Bos taurus Zinc finger protein 638 (ZNF638) [E1BJV5]

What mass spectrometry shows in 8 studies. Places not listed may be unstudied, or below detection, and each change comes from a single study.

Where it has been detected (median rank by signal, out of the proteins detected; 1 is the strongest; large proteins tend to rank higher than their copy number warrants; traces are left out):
• arcuate nucleus | rank 600 of 4300 (1 study)
• testis | rank 800 of 4400 (1 study)
• cumulus cells | rank 1100 of 2100 (1 study)
• anterior pituitary | rank 1700 of 3800 (1 study)
• MDBK cells | rank 1600 of 3100 (1 study)
• MDBK cells (Bos taurus with Caprine alphaherpesvirus 1) | rank 1600 of 3100 (1 study)
• myoblasts | rank 2600 of 4800 (1 study)
• granulosa cells | rank 2500 of 4100 (1 study)

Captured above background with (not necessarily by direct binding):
• anti-alpha4s pull-down vs OX8 control antibody pull-down [immunoprecipitates from bovine testis]: 6.3-fold (n=4)